Vibrio natriegens proteome at 20 °C and the lowest salinity setting, first bioreactor time point (1 to 292 of 585)

Vibrio natriegens is a very fast-growing salt-marsh bacterium being developed as a chassis for synthetic biology. Here cultures were grown in bioreactors at 20 °C at the lowest of three salinity settings (S0), sampled at the first time point, and lysed whole for label-free proteomics.

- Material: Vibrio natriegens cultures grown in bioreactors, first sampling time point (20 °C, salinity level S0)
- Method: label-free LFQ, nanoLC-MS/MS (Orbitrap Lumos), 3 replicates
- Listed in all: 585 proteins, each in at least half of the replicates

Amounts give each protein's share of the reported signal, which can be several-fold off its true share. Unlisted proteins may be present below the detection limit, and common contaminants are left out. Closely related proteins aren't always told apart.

| gene | protein name | share (%) |
| --- | --- | --- |
| tuf | Elongation factor Tu | 3.4 |
| BA894_00700 | Glutamine synthetase | 2.3 |
| BA894_10825 | Glyceraldehyde-3-phosphate dehydrogenase | 2.2 |
| fusA | Elongation factor G | 2 |
| rpsE | 30S ribosomal protein S5 | 1.8 |
| glyA | Serine hydroxymethyltransferase | 1.6 |
| BA894_09940 | 30S ribosomal protein S1 | 1.5 |
| atpD | ATP synthase subunit beta | 1.4 |
| ilvC | Ketol-acid reductoisomerase (NADP(+)) | 1.3 |
| rplB | 50S ribosomal protein L2 | 1.3 |
| tig | Trigger factor | 1.2 |
| rpsB | 30S ribosomal protein S2 | 1.2 |
| rplA | 50S ribosomal protein L1 | 1.2 |
| BA894_02705 | Glutamate synthase subunit alpha | 1.2 |
| rpsD | 30S ribosomal protein S4 | 1.1 |
| BA894_23990 | Cold-shock protein | 1.1 |
| eno | Enolase | 1.1 |
| rplK | 50S ribosomal protein L11 | 1.1 |
| rpsG | 30S ribosomal protein S7 | 1.1 |
| BA894_12655 | Pyruvate dehydrogenase E1 component | 1 |
| rplO | 50S ribosomal protein L15 | 1 |
| rpoC | DNA-directed RNA polymerase subunit beta | 1 |
| rplC | 50S ribosomal protein L3 | 1 |
| rplE | 50S ribosomal protein L5 | 0.99 |
| BA894_04290 | Cysteine synthase | 0.98 |
| BA894_13095 | Class II fructose-bisphosphate aldolase | 0.95 |
| rplQ | 50S ribosomal protein L17 | 0.93 |
| rplF | 50S ribosomal protein L6 | 0.92 |
| rplI | 50S ribosomal protein L9 | 0.89 |
| BA894_20480 | Cold-shock protein | 0.85 |
| BA894_13070 | D-3-phosphoglycerate dehydrogenase | 0.83 |
| rplV | 50S ribosomal protein L22 | 0.79 |
| tsf | Elongation factor Ts | 0.77 |
| BA894_03205 | Peroxidase | 0.77 |
| rplR | 50S ribosomal protein L18 | 0.76 |
| rpoB | DNA-directed RNA polymerase subunit beta | 0.75 |
| rpsI | 30S ribosomal protein S9 | 0.74 |
| rplP | 50S ribosomal protein L16 | 0.73 |
| BA894_01930 | Peptidyl-prolyl cis-trans isomerase | 0.73 |
| BA894_02235 | Pyruvate kinase | 0.72 |
| rpsC | 30S ribosomal protein S3 | 0.71 |
| rplN | 50S ribosomal protein L14 | 0.66 |
| BA894_04280 | Phosphoenolpyruvate-protein phosphotransferase | 0.66 |
| ilvD | Dihydroxy-acid dehydratase | 0.65 |
| rpsK | 30S ribosomal protein S11 | 0.62 |
| rpsJ | 30S ribosomal protein S10 | 0.62 |
| BA894_13110 | Transketolase | 0.59 |
| BA894_24330 | 5-methyltetrahydropteroyltriglutamate--homocysteine methyltransferase | 0.59 |
| rpsF | 30S ribosomal protein S6 | 0.57 |
| rpmB | 50S ribosomal protein L28 | 0.56 |
| carB | Carbamoyl-phosphate synthase large chain | 0.55 |
| dnaK | Chaperone protein DnaK | 0.55 |
| BA894_00705 | GTP-binding protein TypA | 0.55 |
| rpsH | 30S ribosomal protein S8 | 0.54 |
| rplM | 50S ribosomal protein L13 | 0.54 |
| asd | Aspartate-semialdehyde dehydrogenase | 0.53 |
| rpoA | DNA-directed RNA polymerase subunit alpha | 0.53 |
| rplS | 50S ribosomal protein L19 | 0.48 |
| pnp | Polyribonucleotide nucleotidyltransferase | 0.47 |
| BA894_09475 | Peptidase | 0.47 |
| rplD | 50S ribosomal protein L4 | 0.46 |
| leuB | 3-isopropylmalate dehydrogenase | 0.44 |
| purM | Phosphoribosylformylglycinamidine cyclo-ligase | 0.43 |
| pgk | Phosphoglycerate kinase | 0.43 |
| groL | 60 kDa chaperonin | 0.43 |
| metE | 5-methyltetrahydropteroyltriglutamate--homocysteine methyltransferase | 0.42 |
| BA894_04275 | PTS glucose transporter subunit IIA | 0.41 |
| purL | Phosphoribosylformylglycinamidine synthase | 0.41 |
| BA894_12560 | Aconitate hydratase B | 0.41 |
| BA894_05665 | Isocitrate dehydrogenase, NADP-dependent | 0.4 |
| rpsL | 30S ribosomal protein S12 | 0.4 |
| thiC | Phosphomethylpyrimidine synthase | 0.38 |
| BA894_09375 | Aromatic amino acid aminotransferase | 0.36 |
| gpmI | 2,3-bisphosphoglycerate-independent phosphoglycerate mutase | 0.35 |
| BA894_04285 | PTS sugar transporter | 0.35 |
| rpmC | 50S ribosomal protein L29 | 0.34 |
| tal | Transaldolase | 0.34 |
| BA894_12645 | Dihydrolipoyl dehydrogenase | 0.34 |
| rplT | 50S ribosomal protein L20 | 0.34 |
| rpsM | 30S ribosomal protein S13 | 0.32 |
| BA894_10235 | Oligopeptide ABC transporter substrate-binding protein OppA | 0.32 |
| purH | Bifunctional purine biosynthesis protein PurH | 0.3 |
| fabG | 3-oxoacyl-ACP reductase | 0.3 |
| rpsR | 30S ribosomal protein S18 | 0.29 |
| BA894_10185 | ABC transporter substrate-binding protein | 0.29 |
| BA894_06175 | Adenylosuccinate lyase | 0.29 |
| gltD | Glutamate synthase | 0.29 |
| rplJ | 50S ribosomal protein L10 | 0.28 |
| argG | Argininosuccinate synthase | 0.28 |
| rplU | 50S ribosomal protein L21 | 0.28 |
| rplW | 50S ribosomal protein L23 | 0.28 |
| purD | Phosphoribosylamine--glycine ligase | 0.28 |
| BA894_14570 | Acetyl-CoA carboxylase biotin carboxylase subunit | 0.28 |
| BA894_22100 | Branched-chain amino acid aminotransferase | 0.28 |
| prs | Ribose-phosphate pyrophosphokinase | 0.26 |
| dapA | 4-hydroxy-tetrahydrodipicolinate synthase | 0.26 |
| BA894_13985 | Methylenetetrahydrofolate reductase | 0.26 |
| metQ | Lipoprotein | 0.24 |
| cysI | Sulfite reductase | 0.24 |
| BA894_10590 | Superoxide dismutase | 0.24 |
| atpH | ATP synthase subunit delta | 0.24 |
| secB | Protein-export protein SecB | 0.24 |
| BA894_06275 | Peptidyl-prolyl cis-trans isomerase | 0.23 |
| BA894_04625 | Succinate dehydrogenase flavoprotein subunit | 0.22 |
| deaD | ATP-dependent RNA helicase DeaD | 0.22 |
| atpG | ATP synthase gamma chain | 0.22 |
| BA894_00230 | Nickel/dipeptide/oligopeptide ABC transporter substrate-binding protein | 0.22 |
| atpF | ATP synthase subunit b | 0.22 |
| dapD | 2,3,4,5-tetrahydropyridine-2,6-dicarboxylate N-succinyltransferase | 0.22 |
| BA894_08350 | 6-phosphogluconate dehydrogenase, decarboxylating | 0.21 |
| cysN | Sulfate adenylyltransferase subunit 1 | 0.21 |
| BA894_02755 | Threonine synthase | 0.21 |
| leuD | 3-isopropylmalate dehydratase small subunit | 0.21 |
| sucC | Succinate--CoA ligase | 0.21 |
| BA894_05590 | Nickel transporter | 0.21 |
| BA894_05080 | DNA-binding protein HU | 0.2 |
| BA894_16640 | Cold-shock protein | 0.2 |
| rpsP | 30S ribosomal protein S16 | 0.2 |
| BA894_14700 | DNA-binding protein | 0.2 |
| cysD | Sulfate adenylyltransferase subunit 2 | 0.2 |
| adk | Adenylate kinase | 0.2 |
| BA894_16260 | TRAP ABC transporter substrate-binding protein | 0.2 |
| rplX | 50S ribosomal protein L24 | 0.19 |
| nqrF | Na(+)-translocating NADH-quinone reductase subunit F | 0.19 |
| BA894_24325 | Uncharacterized protein | 0.19 |
| BA894_07115 | Iron ABC transporter substrate-binding protein | 0.19 |
| nqrA | Na(+)-translocating NADH-quinone reductase subunit A | 0.19 |
| BA894_02745 | Bifunctional aspartate kinase/homoserine dehydrogenase I | 0.18 |
| rne | Ribonuclease E | 0.18 |
| cysJ | Sulfite reductase | 0.18 |
| serC | Phosphoserine aminotransferase | 0.18 |
| nusG | Transcription termination/antitermination protein NusG | 0.18 |
| acpP | Acyl carrier protein | 0.18 |
| BA894_14055 | Peptidyl-prolyl cis-trans isomerase | 0.18 |
| iscS | Cysteine desulfurase IscS | 0.17 |
| BA894_15205 | Thioredoxin | 0.17 |
| btuB | Vitamin B12 transporter BtuB | 0.16 |
| fabA | 3-hydroxydecanoyl-[acyl-carrier-protein] dehydratase | 0.16 |
| BA894_10200 | Phosphate acetyltransferase | 0.16 |
| rpmA | 50S ribosomal protein L27 | 0.16 |
| purC | Phosphoribosylaminoimidazole-succinocarboxamide synthase | 0.16 |
| purA | Adenylosuccinate synthetase | 0.16 |
| BA894_00290 | Oligopeptidase A | 0.15 |
| rpsU | 30S ribosomal protein S21 | 0.15 |
| BA894_13440 | Reactive intermediate/imine deaminase | 0.15 |
| BA894_14120 | Transcriptional regulator Crp | 0.15 |
| rho | Transcription termination factor Rho | 0.15 |
| asnB | Asparagine synthase B | 0.15 |
| BA894_02695 | Glutamate synthase large subunit | 0.15 |
| BA894_04635 | 2-oxoglutarate dehydrogenase E1 component | 0.15 |
| aceF | Acetyltransferase component of pyruvate dehydrogenase complex | 0.15 |
| BA894_13995 | O-succinylhomoserine (Thiol)-lyase | 0.15 |
| ppnP | Pyrimidine/purine nucleoside phosphorylase | 0.14 |
| ppc | Phosphoenolpyruvate carboxylase | 0.14 |
| BA894_04640 | Dihydrolipoyllysine-residue succinyltransferase component of 2-oxoglutarate dehydrogenase complex | 0.14 |
| BA894_16290 | Uncharacterized protein | 0.14 |
| hisG | ATP phosphoribosyltransferase | 0.14 |
| rpsS | 30S ribosomal protein S19 | 0.14 |
| BA894_10045 | 3-oxoacyl-[acyl-carrier-protein] synthase 2 | 0.13 |
| rpmG | 50S ribosomal protein L33 | 0.13 |
| BA894_10605 | Aldehyde-alcohol dehydrogenase | 0.13 |
| leuS | Leucine--tRNA ligase | 0.13 |
| gcvP | Glycine dehydrogenase (decarboxylating) | 0.13 |
| ileS | Isoleucine--tRNA ligase | 0.13 |
| BA894_12525 | Iron ABC transporter substrate-binding protein | 0.12 |
| BA894_17755 | ABC transporter ATP-binding protein | 0.12 |
| ackA | Acetate kinase | 0.12 |
| guaA | GMP synthase [glutamine-hydrolyzing] | 0.12 |
| BA894_15290 | Uncharacterized protein | 0.12 |
| accA | Acetyl-coenzyme A carboxylase carboxyl transferase subunit alpha | 0.12 |
| carA | Carbamoyl-phosphate synthase small chain | 0.12 |
| BA894_16660 | Peroxiredoxin | 0.12 |
| BA894_16285 | Phospho-2-dehydro-3-deoxyheptonate aldolase | 0.11 |
| pgi | Glucose-6-phosphate isomerase | 0.11 |
| rpsQ | 30S ribosomal protein S17 | 0.11 |
| BA894_06840 | Translation initiation factor IF-3 | 0.11 |
| rplL | 50S ribosomal protein L7/L12 | 0.11 |
| guaB | Inosine-5-monophosphate dehydrogenase | 0.11 |
| maeA | NAD-dependent malic enzyme | 0.11 |
| mdh | Malate dehydrogenase | 0.11 |
| BA894_08355 | 6-phosphogluconolactonase | 0.11 |
| pepA | Probable cytosol aminopeptidase | 0.11 |
| BA894_10980 | Beta-ketoacyl-[acyl-carrier-protein] synthase I | 0.11 |
| infB | Translation initiation factor IF-2 | 0.1 |
| serS | Serine--tRNA ligase | 0.1 |
| purF | Amidophosphoribosyltransferase | 0.1 |
| luxS | S-ribosylhomocysteine lyase | 0.1 |
| leuC | 3-isopropylmalate dehydratase large subunit | 0.099 |
| pheT | Phenylalanine--tRNA ligase beta subunit | 0.099 |
| pfkA | ATP-dependent 6-phosphofructokinase | 0.098 |
| asnS | Asparagine--tRNA ligase | 0.097 |
| BA894_03855 | D-alanyl-D-alanine carboxypeptidase | 0.096 |
| BA894_03260 | Inositol-1-monophosphatase | 0.095 |
| BA894_18725 | Ferric anguibactin-binding protein | 0.095 |
| alaS | Alanine--tRNA ligase | 0.094 |
| rpmD | 50S ribosomal protein L30 | 0.094 |
| trpB | Tryptophan synthase beta chain | 0.094 |
| BA894_03040 | Pseudouridine synthase | 0.092 |
| BA894_12780 | Oxaloacetate decarboxylase subunit alpha | 0.091 |
| aspS | Aspartate--tRNA ligase | 0.091 |
| nqrC | Na(+)-translocating NADH-quinone reductase subunit C | 0.091 |
| trpA | Tryptophan synthase alpha chain | 0.091 |
| hflB | ATP-dependent zinc metalloprotease FtsH | 0.09 |
| nusA | Transcription termination/antitermination protein NusA | 0.09 |
| hisS | Histidine--tRNA ligase | 0.09 |
| BA894_13960 | Acetylglutamate kinase | 0.089 |
| BA894_02985 | Phospho-2-dehydro-3-deoxyheptonate aldolase | 0.087 |
| BA894_04610 | Citrate synthase | 0.087 |
| thrS | Threonine--tRNA ligase | 0.086 |
| BA894_22575 | NAD(P) transhydrogenase subunit alpha | 0.085 |
| purE | N5-carboxyaminoimidazole ribonucleotide mutase | 0.085 |
| aroB | 3-dehydroquinate synthase | 0.085 |
| rpmF | 50S ribosomal protein L32 | 0.083 |
| gcvT | Glycine cleavage system protein T | 0.083 |
| glyS | Glycine--tRNA ligase beta subunit | 0.083 |
| argH | Argininosuccinate lyase | 0.083 |
| BA894_08020 | Uncharacterized protein | 0.081 |
| zapB | Cell division protein ZapB | 0.081 |
| argC | N-acetyl-gamma-glutamyl-phosphate reductase | 0.081 |
| BA894_17335 | Uncharacterized protein | 0.08 |
| erpA | Iron-sulfur cluster insertion protein ErpA | 0.079 |
| BA894_13700 | Single-stranded DNA-binding protein | 0.078 |
| hisC | Histidinol-phosphate aminotransferase | 0.076 |
| gyrA | DNA gyrase subunit A | 0.076 |
| BA894_11635 | Transcriptional regulator | 0.075 |
| fbp | Fructose-1,6-bisphosphatase class 1 | 0.075 |
| BA894_02085 | C4-dicarboxylate ABC transporter substrate-binding protein | 0.075 |
| accD | Acetyl-coenzyme A carboxylase carboxyl transferase subunit beta | 0.075 |
| BA894_12395 | Uncharacterized protein | 0.074 |
| lysA | Diaminopimelate decarboxylase | 0.074 |
| rhlE | ATP-dependent RNA helicase RhlE | 0.074 |
| rplY | 50S ribosomal protein L25 | 0.074 |
| ychF | Ribosome-binding ATPase YchF | 0.074 |
| sucD | Succinate--CoA ligase | 0.073 |
| gltX | Glutamate--tRNA ligase | 0.072 |
| zwf | Glucose-6-phosphate 1-dehydrogenase | 0.071 |
| BA894_00650 | Cytochrome C | 0.071 |
| bamB | Outer membrane protein assembly factor BamB | 0.07 |
| BA894_02500 | Ubiquinol-cytochrome c reductase iron-sulfur subunit | 0.069 |
| BA894_10585 | Glutaredoxin | 0.069 |
| yidC | Membrane protein insertase YidC | 0.069 |
| gpt | Xanthine phosphoribosyltransferase | 0.067 |
| pyrH | Uridylate kinase | 0.067 |
| BA894_05890 | Protein TolA | 0.067 |
| aroK | Shikimate kinase | 0.066 |
| der |  | 0.066 |
| cysH | Phosphoadenosine phosphosulfate reductase | 0.065 |
| BA894_19465 | Maltose ABC transporter substrate-binding protein MalE | 0.065 |
| BA894_19325 | Ligand-gated channel | 0.065 |
| BA894_13735 | Methionine synthase | 0.065 |
| BA894_02435 | Outer membrane channel protein TolC | 0.065 |
| BA894_03000 | Energy-dependent translational throttle protein EttA | 0.064 |
| clpP | ATP-dependent Clp protease proteolytic subunit | 0.064 |
| BA894_11685 | Chaperone protein skp | 0.064 |
| BA894_13990 | Bifunctional aspartate kinase/homoserine dehydrogenase II | 0.064 |
| ilvA | L-threonine dehydratase | 0.064 |
| proS | Proline--tRNA ligase | 0.063 |
| gcvH | Glycine cleavage system H protein | 0.062 |
| rpsT | 30S ribosomal protein S20 | 0.062 |
| bamA | Outer membrane protein assembly factor BamA | 0.062 |
| hisI | Histidine biosynthesis bifunctional protein HisIE | 0.061 |
| BA894_05570 | Formate acetyltransferase | 0.061 |
| pyrG | CTP synthase | 0.061 |
| aroA | 3-phosphoshikimate 1-carboxyvinyltransferase | 0.061 |
| fabV | Enoyl-[acyl-carrier-protein] reductase | 0.059 |
| lysS | Lysine--tRNA ligase | 0.059 |
| BA894_13730 | Aspartokinase | 0.059 |
| hemL | Glutamate-1-semialdehyde 2,1-aminomutase | 0.059 |
| rpoZ | DNA-directed RNA polymerase subunit omega | 0.059 |
| BA894_15830 | Amino acid ABC transporter substrate-binding protein | 0.059 |
| frr | Ribosome-recycling factor | 0.057 |
| pepB | Peptidase B | 0.057 |
| BA894_04160 | Uncharacterized protein | 0.057 |
| prfA | Peptide chain release factor 1 | 0.056 |
| valS | Valine--tRNA ligase | 0.056 |
| BA894_22330 | UPF0312 protein BA894_22330 | 0.056 |
| dapB | 4-hydroxy-tetrahydrodipicolinate reductase | 0.056 |
| leuA | 2-isopropylmalate synthase | 0.055 |
| BA894_14205 | HflK protein | 0.055 |
| BA894_15680 | Acetolactate synthase | 0.055 |
| BA894_10015 | PTS mannose transporter subunit IIB | 0.055 |
| BA894_03340 | Uncharacterized protein | 0.054 |
| ribB | 3,4-dihydroxy-2-butanone 4-phosphate synthase | 0.054 |
| recA | Protein RecA | 0.053 |
| BA894_11905 | Peptidyl-prolyl cis-trans isomerase | 0.053 |
| BA894_12220 | Phosphoserine phosphatase SerB | 0.052 |
| potD | Putrescine-binding periplasmic protein | 0.052 |
| purN | Phosphoribosylglycinamide formyltransferase | 0.051 |
| surA | Chaperone SurA | 0.051 |
| BA894_03300 | Ferredoxin, 2Fe-2S type, ISC system | 0.051 |
| BA894_16205 | Oxidoreductase | 0.05 |
| BA894_04945 | Non-ribosomal peptide synthetase | 0.05 |

Translation machinery dominates the top, with elongation factors Tu and G and many ribosomal proteins, alongside glycolytic enzymes and glutamine synthetase, as expected for growing bacteria. Two cold-shock proteins rank among the most abundant, consistent with growth well below this species' optimum temperature.